Arabidopsis thaliana UspA domain-containing protein (At1g11360) [AT1G11360]

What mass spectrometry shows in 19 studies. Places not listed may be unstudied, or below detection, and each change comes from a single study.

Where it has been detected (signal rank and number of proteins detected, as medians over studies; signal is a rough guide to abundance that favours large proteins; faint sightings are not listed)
* seed | #1300 of 7800 (1 study)
* leaf epidermis (Arabidopsis thaliana with Fusarium graminearum) | #1400 of 3600 (1 study)
* leaf epidermis | #1400 of 3700 (1 study)
* leaf | #1800 of 4300 (1 study)
* root | #2500 of 7100 (2 studies, 1500 to 3400)
* dry seed | #1600 of 2800 (1 study)
* whole plant | #2300 of 4900 (3 studies, 2100 to 2900)
* seedling | #2500 of 4900 (8 studies, middle half 2200 to 2600)

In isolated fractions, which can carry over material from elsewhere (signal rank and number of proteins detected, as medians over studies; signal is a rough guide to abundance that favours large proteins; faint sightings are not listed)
* seed, monosomes | #1100 of 6300 (1 study)

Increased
* imbibed (48 h) vs after-ripened seeds, monosomal fraction [seeds of Arabidopsis thaliana accession Cvi-0]: 1.7× (n=3)
* Cvi-0 vs Col-0, imbibed seeds, monosomal fraction [seeds of Arabidopsis thaliana accession Cvi-0 vs seeds of Arabidopsis thaliana accession Col-0]: 3.7× (n=3)
* Cvi-0 vs Col-0, imbibed seeds, polysomal fraction [seeds of Arabidopsis thaliana accession Cvi-0 vs seeds of Arabidopsis thaliana accession Col-0]: 5.8× (n=3)
* carbon starvation vs control with carbon, in atg5 knockout [Arabidopsis thaliana plants]: 1.5× (n=4)

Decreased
* imbibed (48 h) vs freshly harvested seeds, polysomal fraction [seeds of Arabidopsis thaliana accession Col-0]: 2.6× (n=3)
* 72 h white light vs 0 h (etiolated) [whole seedlings of Arabidopsis thaliana Col-0 grown 3 days in the dark]: 1.6× (n=3)
* 96 h white light vs 0 h (etiolated) [whole seedlings of Arabidopsis thaliana Col-0 grown 3 days in the dark]: 2× (n=3)

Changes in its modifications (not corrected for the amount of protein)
* S14 phosphorylation (AT1G11360): phosphite vs phosphate-starved [Arabidopsis thaliana suspension cell cultures]: 4.9× higher (n=3)